**Methyl palmitate**

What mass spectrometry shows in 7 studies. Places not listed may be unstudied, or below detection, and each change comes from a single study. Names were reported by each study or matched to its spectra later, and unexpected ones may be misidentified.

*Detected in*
* blood serum (Homo sapiens): 1 study
* blood plasma (Homo sapiens): 1 study
* lung (Mus musculus): 1 study
* blood (Mus musculus): 1 study
* leaf (Panicum maximum): 1 study
* blood plasma (Rattus norvegicus): 1 study
* anther (Zea mays): 1 study

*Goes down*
* enr1 mutant vs wild type — anthers of maize inbred line Zheng58 at pollen maturity, cutin extract — 5.2-fold (n=3)